**SLC33A1, Acetyl-coenzyme A transporter 1, Sus scrofa**

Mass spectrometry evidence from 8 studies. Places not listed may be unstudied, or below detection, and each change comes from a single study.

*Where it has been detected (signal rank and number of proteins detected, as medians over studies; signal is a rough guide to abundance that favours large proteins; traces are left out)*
- anterior pituitary cells: #2200 of 6400 (1 study)
- endometrium: #2200 of 5100 (1 study)
- liver: #2600 of 5600 (1 study)
- granulosa cells: #2400 of 4300 (1 study)
- pancreas: #3000 of 6500 (2 studies, 2300 to 3700)
- pituitary gland: #3200 of 6400 (1 study)
- pancreatic ductal organoids: #4400 of 8300 (1 study)